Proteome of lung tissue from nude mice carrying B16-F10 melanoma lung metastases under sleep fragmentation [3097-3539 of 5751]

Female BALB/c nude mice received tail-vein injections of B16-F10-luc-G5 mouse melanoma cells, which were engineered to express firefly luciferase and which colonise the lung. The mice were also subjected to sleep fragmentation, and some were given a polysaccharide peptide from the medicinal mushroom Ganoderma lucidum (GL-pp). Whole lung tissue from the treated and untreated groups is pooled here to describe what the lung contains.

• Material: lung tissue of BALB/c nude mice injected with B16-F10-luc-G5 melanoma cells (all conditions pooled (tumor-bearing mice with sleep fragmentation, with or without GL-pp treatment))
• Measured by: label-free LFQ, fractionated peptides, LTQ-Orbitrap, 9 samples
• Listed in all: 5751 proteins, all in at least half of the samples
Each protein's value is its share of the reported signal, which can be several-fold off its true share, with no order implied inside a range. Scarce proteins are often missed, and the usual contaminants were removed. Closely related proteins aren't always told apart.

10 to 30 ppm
gene	accession	protein name
Abcc1	O35379	Multidrug resistance-associated protein 1
Abcc3	B2RX12	ATP-binding cassette sub-family C member 3
Abraxas2	Q3TCJ1	BRISC complex subunit Abraxas 2
Adck1	Q9D0L4	AarF domain-containing protein kinase 1
Adissp	Q9D1K7	Adipose-secreted signaling protein
Ag2	Q3UPL5	Uncharacterized protein C11orf96 homolog
Aga	Q64191	N(4)-(beta-N-acetylglucosaminyl)-L-asparaginase
Agpat1	O35083	1-acyl-sn-glycerol-3-phosphate acyltransferase alpha
Agpat4	Q8K4X7	1-acyl-sn-glycerol-3-phosphate acyltransferase delta
Ahctf1	Q8CJF7	Protein ELYS
Aifm2	Q8BUE4	Ferroptosis suppressor protein 1
Ampd2	Q9DBT5	AMP deaminase 2
Ampd3	O08739	AMP deaminase 3
Ap1g2	O88512	AP-1 complex subunit gamma-like 2
Aqp5	Q9WTY4	Aquaporin-5
Araf	P04627	Serine/threonine-protein kinase A-Raf
Arfgap3	Q9D8S3	ADP-ribosylation factor GTPase-activating protein 3
Arhgap18	Q8K0Q5	Rho GTPase-activating protein 18
Arhgef15	Q5FWH6	Rho guanine nucleotide exchange factor 15
Arsb	P50429	Arylsulfatase B
Aspn	Q99MQ4	Asporin
Ate1	Q9Z2A5	Arginyl-tRNA--protein transferase 1
Atg4b	Q8BGE6	Cysteine protease ATG4B
Atl1	Q8BH66	Atlastin-1
Atl2	Q6PA06	Atlastin-2
Atp11a	P98197	Phospholipid-transporting ATPase IH
Atp2b4	Q6Q477	Plasma membrane calcium-transporting ATPase 4
Atp6v1d	P57746	V-type proton ATPase subunit D
Atxn3	Q9CVD2	Ataxin-3
Babam1	Q3UI43	BRISC and BRCA1-A complex member 1
Bckdhb	Q6P3A8	2-oxoisovalerate dehydrogenase subunit beta, mitochondrial
Bola3	Q8CEI1	BolA-like protein 3
Bpnt2	Q80V26	Golgi-resident adenosine 3',5'-bisphosphate 3'-phosphatase
Bri3bp	Q8BXV2	BRI3-binding protein
Btaf1	E9QAE3	B-TFIID TATA-box binding protein associated factor 1
Bud31	Q6PGH1	Protein BUD31 homolog
C2cd2l	Q80X80	Phospholipid transfer protein C2CD2L
C7	D3YXF5	Complement component C7
C8g	Q8VCG4	Complement component C8 gamma chain
C9	P06683	Complement component C9
Ca6	P18761	Carbonic anhydrase 6
Carm1	Q9WVG6	Histone-arginine methyltransferase CARM1
Cask	O70589	Peripheral plasma membrane protein CASK
Casp6	O08738	Caspase-6
Cbfb	Q08024	Core-binding factor subunit beta
Cbx5	Q61686	Chromobox protein homolog 5
Ccdc6	D3YZP9	Coiled-coil domain-containing protein 6
Ccdc91	Q9D8L5	Coiled-coil domain-containing protein 91
Ccz1	Q8C1Y8	Vacuolar fusion protein CCZ1 homolog
Cd200	O54901	OX-2 membrane glycoprotein
Cd47	Q61735	Leukocyte surface antigen CD47
Cd99	Q8VCN6	CD99 antigen
Cdk5	P49615	Cyclin-dependent kinase 5
Cdk9	Q99J95	Cyclin-dependent kinase 9
Cdkn1b	P46414	Cyclin-dependent kinase inhibitor 1B
Cdkn2aip	Q8BI72	CDKN2A-interacting protein
Cep250	Q60952	Centrosome-associated protein CEP250
Cert1	Q9EQG9	Ceramide transfer protein
Cfap418	Q3UJP5	Cilia- and flagella-associated protein 418
Chchd10	Q7TNL9	Coiled-coil-helix-coiled-coil-helix domain containing 10
Chsy3	Q5DTK1	Chondroitin sulfate synthase 3
Ciao1	Q99KN2	Probable cytosolic iron-sulfur protein assembly protein CIAO1
Cisd3	B1AR13	CDGSH iron-sulfur domain-containing protein 3, mitochondrial
Ckmt1	P30275	Creatine kinase U-type, mitochondrial
Clcc1	Q99LI2	Chloride channel CLIC-like protein 1
Clec3b	P43025	Tetranectin
Clic6	Q8BHB9	Chloride intracellular channel protein 6
Cnot2	Q8C5L3	CCR4-NOT transcription complex subunit 2
Cnot3	Q8K0V4	CCR4-NOT transcription complex subunit 3
Cnp	P16330	2',3'-cyclic-nucleotide 3'-phosphodiesterase
Coasy	Q9DBL7	Bifunctional coenzyme A synthase
Cog5	Q8C0L8	Conserved oligomeric Golgi complex subunit 5
Cog7	Q3UM29	Conserved oligomeric Golgi complex subunit 7
Commd3	Q63829	COMM domain-containing protein 3
Commd8	Q9CZG3	COMM domain-containing protein 8
Cops7b	Q8BV13	COP9 signalosome complex subunit 7b
Cpox	P36552	Oxygen-dependent coproporphyrinogen-III oxidase, mitochondrial
Cpsf2	O35218	Cleavage and polyadenylation specificity factor subunit 2
Cpsf3	Q9QXK7	Cleavage and polyadenylation specificity factor subunit 3
Csrp3	P50462	Cysteine and glycine-rich protein 3
Ctbp2	P56546	C-terminal-binding protein 2
Ctcf	Q61164	Transcriptional repressor CTCF
Ctdspl	P58465	CTD small phosphatase-like protein
Cybc1	Q3TYS2	Cytochrome b-245 chaperone 1
Cyp2a5/Cyp2a4	P20852	Cytochrome P450 2A5
D17h6s53e	Q9Z1R4	Uncharacterized protein C6orf47 homolog
Dab2ip	Q3UHC7	Disabled homolog 2-interacting protein
Dap3	Q9ER88	Small ribosomal subunit protein mS29
Dcaf1	Q80TR8	DDB1- and CUL4-associated factor 1
Dcun1d1	Q9QZ73	DCN1-like protein 1
Ddx20	Q9JJY4	Probable ATP-dependent RNA helicase DDX20
Degs1	O09005	Sphingolipid delta(4)-desaturase DES1
Dennd10	Q9D8N2	DENN domain-containing protein 10
Dennd1a	Q8K382	DENN domain-containing protein 1A
Dera	Q91YP3	Deoxyribose-phosphate aldolase
Dgat1	Q9Z2A7	Diacylglycerol O-acyltransferase 1
Dhcr7	O88455	7-dehydrocholesterol reductase
Dhrs7b	Q99J47	Dehydrogenase/reductase SDR family member 7B
Dido1	Q8C9B9	Death-inducer obliterator 1
Dmxl1	Q6PNC0	DmX-like protein 1
Dnajc2	P54103	DnaJ homolog subfamily C member 2
Dok1	P97465	Docking protein 1
Dpf2	Q61103	Zinc finger protein ubi-d4
Dpp9	Q8BVG4	Dipeptidyl peptidase 9
Dpysl5	Q9EQF6	Dihydropyrimidinase-related protein 5
Dsp	E9Q557	Desmoplakin
Dtd1	Q9DD18	D-aminoacyl-tRNA deacylase 1
Dysf	Q9ESD7	Dysferlin
Echdc1	Q9D9V3	Ethylmalonyl-CoA decarboxylase
Echdc2	Q3TLP5	Enoyl-CoA hydratase domain-containing protein 2, mitochondrial
Ecm1	Q61508	Extracellular matrix protein 1
Eed	Q921E6	Polycomb protein EED
Efemp2	Q9WVJ9	EGF-containing fibulin-like extracellular matrix protein 2
Ehbp1l1	Q99MS7	EH domain-binding protein 1-like protein 1
Eif2b1	Q99LC8	Translation initiation factor eIF2B subunit alpha
Eif4e2	Q8BMB3	Eukaryotic translation initiation factor 4E type 2
Elmod2	Q8BGF6	ELMO domain-containing protein 2
Emd	O08579	Emerin
Enpp2	Q9R1E6	Autotaxin
Epn1	Q80VP1	Epsin-1
Ethe1	Q9DCM0	Persulfide dioxygenase ETHE1, mitochondrial
Evl	P70429	Ena/VASP-like protein
Exoc5	Q3TPX4	Exocyst complex component 5
Exoc8	Q6PGF7	Exocyst complex component 8
Fam91a1	Q3UVG3	Protein FAM91A1
Fam98b	Q80VD1	Protein FAM98B
Fbp1	Q9QXD6	Fructose-1,6-bisphosphatase 1
Fcgrt	Q61559	IgG receptor FcRn large subunit p51
Fkbp6	Q91XW8	Inactive peptidyl-prolyl cis-trans isomerase FKBP6
Fmnl1	Q9JL26	Formin-like protein 1
Fmnl2	A2APV2	Formin-like protein 2
Fnbp1	Q80TY0	Formin-binding protein 1
Fntb	Q8K2I1	Protein farnesyltransferase subunit beta
Frg1	P97376	Protein FRG1
Gab1	Q9QYY0	GRB2-associated-binding protein 1
Gak	Q99KY4	Cyclin-G-associated kinase
Ganc	Q8BVW0	Neutral alpha-glucosidase C
Gatad2b	Q8VHR5	Transcriptional repressor p66-beta
Gbp9	Q8BTS3	Guanylate-binding protein 9
Gcdh	Q60759	Glutaryl-CoA dehydrogenase, mitochondrial
Gipc2	Q9Z2H7	PDZ domain-containing protein GIPC2
Gk	Q64516	Glycerol kinase
Glrx	Q9QUH0	Glutaredoxin-1
Gpsm1	Q6IR34	G-protein-signaling modulator 1
Grk5	Q8VEB1	G protein-coupled receptor kinase 5
Gucy1a2	F8VQK3	Guanylate cyclase soluble subunit alpha-2
H2-Q10	P01898	H-2 class I histocompatibility antigen, Q10 alpha chain
Hdhd5	Q91WM2	Haloacid dehalogenase-like hydrolase domain-containing 5
Hectd3	Q3U487	E3 ubiquitin-protein ligase HECTD3
Hmbs	P22907	Porphobilinogen deaminase
Hsbp1	Q9CQZ1	Heat shock factor-binding protein 1
Hsdl2	Q2TPA8	Hydroxysteroid dehydrogenase-like protein 2
Hspa12a	Q8K0U4	Heat shock 70 kDa protein 12A
Htatsf1	Q8BGC0	17S U2 SnRNP complex component HTATSF1
Htra2	Q9JIY5	Serine protease HTRA2, mitochondrial
Ifi204	P15092	Interferon-activable protein 204
Igkv4-63	A0A075B5M1	Immunoglobulin kappa variable 4-63
Igsf8	Q8R366	Immunoglobulin superfamily member 8
Ik	Q9Z1M8	Protein Red
Ikbkg	O88522	NF-kappa-B essential modulator
Il16	O54824	Pro-interleukin-16
Itpkb	B2RXC2	Kinase
Jak1	P52332	Tyrosine-protein kinase JAK1
Kdm1a	Q6ZQ88	Lysine-specific histone demethylase 1A
Kdr	P35918	Vascular endothelial growth factor receptor 2
Kif3a	P28741	Kinesin-like protein KIF3A
Kifc1	Q9QWT9	Kinesin-like protein KIFC1
Kpna1	Q60960	Importin subunit alpha-5
Kyat1	Q8BTY1	Kynurenine--oxoglutarate transaminase 1
Lacc1	Q8BZT9	Purine nucleoside phosphorylase LACC1
Lactb	Q9EP89	Serine beta-lactamase-like protein LACTB, mitochondrial
Lamp2	P17047	Lysosome-associated membrane glycoprotein 2
Lbp	Q61805	Lipopolysaccharide-binding protein
Lcat	P16301	Phosphatidylcholine-sterol acyltransferase
Leo1	Q5XJE5	RNA polymerase-associated protein LEO1
Lifr	P42703	Leukemia inhibitory factor receptor
Lipa	Q9Z0M5	Lysosomal acid lipase/cholesteryl ester hydrolase
Llgl1	Q80Y17	Lethal(2) giant larvae protein homolog 1
Lmf2	Q8C3X8	Lipase maturation factor 2
Lpl	P11152	Lipoprotein lipase
Lrch3	Q8BVU0	DISP complex protein LRCH3
Lrrc40	Q9CRC8	Leucine-rich repeat-containing protein 40
Lrrc57	Q9D1G5	Leucine-rich repeat-containing protein 57
Lrrn4	P59383	Leucine-rich repeat neuronal protein 4
Lrsam1	Q80ZI6	E3 ubiquitin-protein ligase LRSAM1
Lsm14a	Q8K2F8	Protein LSM14 homolog A
Ltbp4	Q8K4G1	Latent-transforming growth factor beta-binding protein 4
Magt1	Q9CQY5	Dolichyl-diphosphooligosaccharide--protein glycosyltransferase subunit MAGT1
Man1b1	A2AJ15	Endoplasmic reticulum mannosyl-oligosaccharide 1,2-alpha-mannosidase
Mbnl2	Q8C181	Muscleblind-like protein 2
Mcmbp	Q8R3C0	Mini-chromosome maintenance complex-binding protein
Mecr	Q9DCS3	Enoyl-[acyl-carrier-protein] reductase, mitochondrial
Metap1	Q8BP48	Methionine aminopeptidase 1
Mfap1	Q9CQU1	Microfibrillar-associated protein 1
Mff	Q6PCP5	Mitochondrial fission factor
Mideas	E9Q2I4	Mitotic deacetylase associated SANT domain protein
Mindy1	Q76LS9	Ubiquitin carboxyl-terminal hydrolase MINDY-1
Mindy3	Q9CV28	Ubiquitin carboxyl-terminal hydrolase MINDY-3
Mitf	Q08874	Microphthalmia-associated transcription factor
Mlec	Q6ZQI3	Malectin
Mndal	D0QMC3	Myeloid cell nuclear differentiation antigen-like protein
Mon2	Q80TL7	Protein MON2 homolog
Mpp2	Q9WV34	MAGUK p55 subfamily member 2
Mrpl21	Q9D1N9	Large ribosomal subunit protein bL21m
Mrps2	Q924T2	Small ribosomal subunit protein uS2m
Mrps9	Q9D7N3	Small ribosomal subunit protein uS9m
Mrtfb	P59759	Myocardin-related transcription factor B
Mtm1	Q9Z2C5	Myotubularin
Mtmr3	Q8K296	Phosphatidylinositol-3,5-bisphosphate 3-phosphatase MTMR3
Naa30	Q8CES0	N-alpha-acetyltransferase 30
Naaa	Q9D7V9	N-acylethanolamine-hydrolyzing acid amidase
Nbas	E9Q411	Neuroblastoma amplified sequence
Ncf1	Q09014	Neutrophil cytosol factor 1
Ncoa5	Q91W39	Nuclear receptor coactivator 5
Ndrg2	Q9QYG0	Protein NDRG2
Ndufaf2	Q59J78	NADH dehydrogenase [ubiquinone] 1 alpha subcomplex assembly factor 2
Ndufb3	Q9CQZ6	NADH dehydrogenase [ubiquinone] 1 beta subcomplex subunit 3
Ndufs7	Q9DC70	NADH dehydrogenase [ubiquinone] iron-sulfur protein 7, mitochondrial
Ndufs8	Q8K3J1	NADH dehydrogenase [ubiquinone] iron-sulfur protein 8, mitochondrial
Nedd4l	Q8CFI0	E3 ubiquitin-protein ligase NEDD4-like
Nf1	Q04690	Neurofibromin
Nfia	Q02780	Nuclear factor 1 A-type
Nfu1	Q9QZ23	NFU1 iron-sulfur cluster scaffold homolog, mitochondrial
Nhsl3	A2A7S8	NHS-like protein 3
Nipbl	Q6KCD5	Nipped-B-like protein
Nrbp1	Q99J45	Nuclear receptor-binding protein
Ntn1	O09118	Netrin-1
Nudcd3	Q8R1N4	NudC domain-containing protein 3
Nup54	Q8BTS4	Nuclear pore complex protein Nup54
Nup85	Q8R480	Nuclear pore complex protein Nup85
Oas3	Q8VI93	2'-5'-oligoadenylate synthase 3
Olfm4	Q3UZZ4	Olfactomedin-4
Osbpl11	Q8CI95	Oxysterol-binding protein-related protein 11
Osbpl8	B9EJ86	Oxysterol-binding protein-related protein 8
Osgep	Q8BWU5	tRNA N6-adenosine threonylcarbamoyltransferase
Otud7b	B2RUR8	OTU domain-containing protein 7B
P01790	P01790	Ig heavy chain V region M511
P01808	P01808	Ig heavy chain V region T601
P10404	P10404	MLV-related proviral Env polyprotein
P3h1	Q3V1T4	Prolyl 3-hydroxylase 1
Pabpc4	Q91YZ8	Polyadenylate-binding protein
Paf1	Q8K2T8	RNA polymerase II-associated factor 1 homolog
Pafah1b3	Q61205	Platelet-activating factor acetylhydrolase IB subunit alpha1
Pafah2	Q8VDG7	Platelet-activating factor acetylhydrolase 2, cytoplasmic
Pag1	Q3U1F9	Phosphoprotein associated with glycosphingolipid-enriched microdomains 1
Pak4	Q8BTW9	Serine/threonine-protein kinase PAK 4
Pard3	Q99NH2	Partitioning defective 3 homolog
Pcbd2	Q9CZL5	Pterin-4-alpha-carbinolamine dehydratase 2
Pcolce	Q61398	Procollagen C-endopeptidase enhancer 1
Pde3a	Q9Z0X4	cGMP-inhibited 3',5'-cyclic phosphodiesterase 3A
Pdlim3	O70209	PDZ and LIM domain protein 3
Pdzd2	E9Q1M1	PDZ domain-containing protein 2
Pea15	Q62048	Astrocytic phosphoprotein PEA-15
Pex11b	Q9Z210	Peroxisomal membrane protein 11B
Pfkfb2	P70265	6-phosphofructo-2-kinase/fructose-2,6-bisphosphatase 2
Pgam2	O70250	Phosphoglycerate mutase 2
Phyhipl	Q8BGT8	Phytanoyl-CoA hydroxylase-interacting protein-like
Pigs	Q6PD26	GPI-anchor transamidase component PIGS
Pip4k2c	Q91XU3	Phosphatidylinositol 5-phosphate 4-kinase type-2 gamma
Pip4p2	Q9CZX7	Type 2 phosphatidylinositol 4,5-bisphosphate 4-phosphatase
Pir	Q9D711	Pirin
Pkp4	Q68FH0	Plakophilin-4
Plgrkt	Q9D3P8	Plasminogen receptor (KT)
Plxna4	Q80UG2	Plexin-A4
Pnpt1	Q8K1R3	Polyribonucleotide nucleotidyltransferase 1, mitochondrial
Pofut1	Q91ZW2	GDP-fucose protein O-fucosyltransferase 1
Poglut3	G5E897	Protein O-glucosyltransferase 3
Poldip3	Q8BG81	Polymerase delta-interacting protein 3
Polr2c	P97760	DNA-directed RNA polymerase II subunit RPB3
Polr2e	Q80UW8	DNA-directed RNA polymerases I, II, and III subunit RPABC1
Ppil3	Q9D6L8	Peptidyl-prolyl cis-trans isomerase-like 3
Ppp1r11	Q8K1L5	E3 ubiquitin-protein ligase PPP1R11
Ppp1r14b	Q62084	Protein phosphatase 1 regulatory subunit 14B
Ppp1r18	Q8BQ30	Phostensin
Ppp1r9a	H3BJD6	Neurabin-1
Ppp2r5e	Q61151	Serine/threonine-protein phosphatase 2A 56 kDa regulatory subunit epsilon isoform
Ppp4r1	Q8K2V1	Serine/threonine-protein phosphatase 4 regulatory subunit 1
Prcp	Q7TMR0	Lysosomal Pro-X carboxypeptidase
Prpf31	Q8CCF0	U4/U6 small nuclear ribonucleoprotein Prp31
Prune1	Q8BIW1	Exopolyphosphatase PRUNE1
Psmb7	P70195	Proteasome subunit beta type-7
Psmg1	Q9JK23	Proteasome assembly chaperone 1
Psph	Q99LS3	Phosphoserine phosphatase
Ptdss2	Q9Z1X2	Phosphatidylserine synthase 2
Ptgr3	Q8BGC4	Prostaglandin reductase-3
Ptp4a2	O70274	Protein tyrosine phosphatase type IVA 2
Pvr	Q8K094	Poliovirus receptor
Pym1	Q8CHP5	Partner of Y14 and mago
QNG1	G3X8U3	Queuosine 5'-phosphate N-glycosylase/hydrolase
Rab23	P35288	Ras-related protein Rab-23
Rab25	Q9WTL2	Ras-related protein Rab-25
Rabl6	Q5U3K5	Rab-like protein 6
Rasa1	E9PYG6	Ras GTPase-activating protein 1
Rbfox2/Rbfox1	Q8BP71	RNA binding protein fox-1 homolog 2
Rbm26	Q6NZN0	RNA-binding protein 26
Rbm5	Q91YE7	RNA-binding protein 5
Rbms1	Q91W59	RNA-binding motif, single-stranded-interacting protein 1
Relch	Q148V7	RAB11-binding protein RELCH
Rgl2	Q61193	Ral guanine nucleotide dissociation stimulator-like 2
Ripk3	Q9QZL0	Receptor-interacting serine/threonine-protein kinase 3
Rnf20	Q5DTM8	E3 ubiquitin-protein ligase BRE1A
Rnf31	Q924T7	E3 ubiquitin-protein ligase RNF31
Rnf7	Q9WTZ1	RING-box protein 2
RO60	O08848	RNA-binding protein Ro60
Rp2	Q9EPK2	Protein XRP2
Rpa3	Q9CQ71	Replication protein A 14 kDa subunit
Rpf2	Q9JJ80	Ribosome production factor 2 homolog
Rptor	Q8K4Q0	Regulatory-associated protein of mTOR
Rrp12	Q6P5B0	RRP12-like protein
Rwdd1	Q9CQK7	RWD domain-containing protein 1
S100a16	Q9D708	Protein S100-A16
Scel	Q9EQG3	Sciellin
Scrn3	Q3TMH2	Secernin-3
Scyl1	Q9EQC5	N-terminal kinase-like protein
Sdf2	Q9DCT5	Stromal cell-derived factor 2
Seh1l	Q8R2U0	Nucleoporin SEH1
Selenoh	Q3UQA7	Selenoprotein H
Selenom	Q8VHC3	Selenoprotein M
Selenos	Q9BCZ4	Selenoprotein S
Selenot	P62342	Thioredoxin reductase-like selenoprotein T
Sephs1	Q8BH69	Selenide, water dikinase 1
Serpina3m	Q03734	Serine protease inhibitor A3M
Serpind1	P49182	Heparin cofactor 2
Sf3a2	Q62203	Splicing factor 3A subunit 2
Sfr1	Q8BP27	Swi5-dependent recombination DNA repair protein 1 homolog
Sh3pxd2a	O89032	SH3 and PX domain-containing protein 2A
Shc1	P98083	SHC-transforming protein 1
Shmt1	P50431	Serine hydroxymethyltransferase, cytosolic
Sirt5	Q8K2C6	NAD-dependent protein deacylase sirtuin-5, mitochondrial
Skic2	Q6NZR5	Superkiller complex protein 2
Slain2	Q8CI08	SLAIN motif-containing protein 2
Slc12a4	Q9JIS8	Solute carrier family 12 member 4
Slc25a44	Q8BGF9	Solute carrier family 25 member 44
Slc27a4	Q91VE0	Long-chain fatty acid transport protein 4
Slc30a7	Q9JKN1	Zinc transporter 7
Slc4a1ap	E9PX68	Solute carrier family 4 (anion exchanger), member 1, adaptor protein
Slc6a14	Q9JMA9	Sodium- and chloride-dependent neutral and basic amino acid transporter B(0+)
Slc9a6	A1L3P4	Sodium/hydrogen exchanger 6
Slirp	Q9D8T7	SRA stem-loop-interacting RNA-binding protein, mitochondrial
Slmap	Q3URD3	Sarcolemmal membrane-associated protein
Smarcad1	Q04692	SWI/SNF-related matrix-associated actin-dependent regulator of chromatin subfamily A containing DEAD/H box 1
Smarcb1	Q9Z0H3	SWI/SNF-related matrix-associated actin-dependent regulator of chromatin subfamily B member 1
Smarcd1	Q61466	SWI/SNF-related matrix-associated actin-dependent regulator of chromatin subfamily D member 1
Smpd4	Q6ZPR5	Sphingomyelin phosphodiesterase 4
Snap47	Q8R570	Synaptosomal-associated protein 47
Snrpb2	Q9CQI7	U2 small nuclear ribonucleoprotein B''
Snx30	Q8CE50	Sorting nexin-30
Snx7	Q9CY18	Sorting nexin-7
Soat1	Q61263	Sterol O-acyltransferase 1
Sptlc1	O35704	Serine palmitoyltransferase 1
Srp19	Q9D7A6	Signal recognition particle 19 kDa protein
Stard13	Q923Q2	StAR-related lipid transfer protein 13
Stat6	P52633	Signal transducer and transcription activator 6
Steap4	Q923B6	Metalloreductase STEAP4
Stk10	O55098	Serine/threonine-protein kinase 10
Stk25	Q9Z2W1	Serine/threonine-protein kinase 25
Stn1	Q8K2X3	CST complex subunit STN1
Stx3	Q64704	Syntaxin-3
Stx5	Q8K1E0	Syntaxin-5
Stx8	O88983	Syntaxin-8
Supt16h	Q920B9	FACT complex subunit SPT16
Surf4	Q64310	Surfeit locus protein 4
Swi5	Q8K3D3	DNA repair protein SWI5 homolog
Syk	P48025	Tyrosine-protein kinase SYK
Sympk	Q80X82	Symplekin
Szrd1	Q6NXN1	SUZ RNA-binding domain-containing
Taf15	Q8BQ46	TAF15 RNA polymerase II, TATA box binding protein (TBP)-associated factor
Tbc1d23	Q8K0F1	TBC1 domain family member 23
Tbc1d5	Q80XQ2	TBC1 domain family member 5
Tbc1d8b	A3KGB4	TBC1 domain family member 8B
Tbca	P48428	Tubulin-specific chaperone A
Tcn2	O88968	Transcobalamin-2
Tek	Q02858	Angiopoietin-1 receptor
Tex264	E9Q137	Testis-expressed protein 264 homolog
Thada	A8C756	tRNA (32-2'-O)-methyltransferase regulator THADA
Thyn1	Q91YJ3	Thymocyte nuclear protein 1
Timm17b	Q9Z0V7	Mitochondrial import inner membrane translocase subunit Tim17-B
Timm23	Q9WTQ8	Mitochondrial import inner membrane translocase subunit Tim23
Timm8a1	Q9WVA2	Mitochondrial import inner membrane translocase subunit Tim8 A
Tm9sf1	Q9DBU0	Transmembrane 9 superfamily member 1
Tmem167a	Q9CR64	Protein kish-A
Tmem181a	Q3U3W2	Transmembrane protein 181A
Tmem209	Q8BRG8	Transmembrane protein 209
Tmtc3	Q8BRH0	Protein O-mannosyl-transferase TMTC3
Tnnt2	P50752	Troponin T, cardiac muscle
Tnrc6b	Q8BKI2	Trinucleotide repeat-containing gene 6B protein
Top3b	Q9Z321	DNA topoisomerase 3-beta-1
Tor3a	Q9ER38	Torsin-3A
Tppp	Q7TQD2	Tubulin polymerization-promoting protein
Tra2b	P62996	Transformer-2 protein homolog beta
Tram1	Q91V04	Translocating chain-associated membrane protein 1
Trappc12	Q8K2L8	Trafficking protein particle complex subunit 12
Treml1	Q8K558	Trem-like transcript 1 protein
Trim3	Q9R1R2	Tripartite motif-containing protein 3
Trim56	Q80VI1	E3 ubiquitin-protein ligase TRIM56
Trio	Q0KL02	Triple functional domain protein
Trip11	E9Q512	Thyroid hormone receptor interactor 11
Trir	Q9D735	Telomerase RNA component interacting RNase
Trmt112	Q9DCG9	Multifunctional methyltransferase subunit TRM112-like protein
Trmt2a	Q8BNV1	tRNA (uracil-5-)-methyltransferase homolog A
Trpv2	Q9WTR1	Transient receptor potential cation channel subfamily V member 2
Tsr1	Q5SWD9	Pre-rRNA-processing protein TSR1 homolog
Ttc39b	Q8BYY4	Tetratricopeptide repeat protein 39B
Ttll10	A4Q9F3	Protein polyglycylase TTLL10
Tubal3	Q3UX10	Tubulin alpha chain-like 3
Tubg1/Tubg2	P83887	Tubulin gamma-1 chain
U2af1/U2af1l4	Q9D883	Splicing factor U2AF 35 kDa subunit
Ube2h	P62257	Ubiquitin-conjugating enzyme E2 H
Ube4b	Q9ES00	Ubiquitin conjugation factor E4 B
Ubr5	Q80TP3	E3 ubiquitin-protein ligase UBR5
Ubxn7	Q6P5G6	UBX domain-containing protein 7
Uck1	P52623	Uridine-cytidine kinase 1
Ufsp2	Q99K23	Ufm1-specific protease 2
Unc13d	B2RUP2	Protein unc-13 homolog D
Usp10	P52479	Ubiquitin carboxyl-terminal hydrolase 10
Usp47	Q8BY87	Ubiquitin carboxyl-terminal hydrolase 47
Vamp5	Q9Z2P8	Vesicle-associated membrane protein 5
Vav1	P27870	Proto-oncogene vav
Vcam1	P29533	Vascular cell adhesion protein 1
Vcpip1	Q8CDG3	Deubiquitinating protein VCPIP1
Vps18	Q8R307	Vacuolar protein sorting-associated protein 18 homolog
Vps37a	Q8CHS8	Vacuolar protein sorting-associated protein 37A
Vps51	Q3UVL4	Vacuolar protein sorting-associated protein 51 homolog
Vrk1	Q80X41	Serine/threonine-protein kinase VRK1
Vti1b	O88384	Vesicle transport through interaction with t-SNAREs homolog 1B
Washc1	Q8VDD8	WASH complex subunit 1
Washc4	Q3UMB9	WASH complex subunit 4
Wdr12	Q9JJA4	Ribosome biogenesis protein WDR12
Wdr35	Q8BND3	WD repeat-containing protein 35
Wdr4	Q9EP82	tRNA (guanine-N(7)-)-methyltransferase non-catalytic subunit WDR4
Wdr48	Q8BH57	WD repeat-containing protein 48
Wdr81	Q5ND34	WD repeat-containing protein 81
Wls	Q6DID7	Protein wntless homolog
Wtap	Q9ER69	Pre-mRNA-splicing regulator WTAP
Xpo4	Q9ESJ0	Exportin-4
Xrn1	P97789	5'-3' exoribonuclease 1
Yes1	Q04736	Tyrosine-protein kinase Yes
Yme1l1	O88967	ATP-dependent zinc metalloprotease YME1L1
Zbtb8os	Q505B7	Protein archease
Zc3h18	Q0P678	Zinc finger CCCH domain-containing protein 18
Zc3hc1	Q80YV2	Zinc finger C3HC-type protein 1
Znf22	Q9ERU3	Zinc finger protein 22
Zranb2	Q9R020	Zinc finger Ran-binding domain-containing protein 2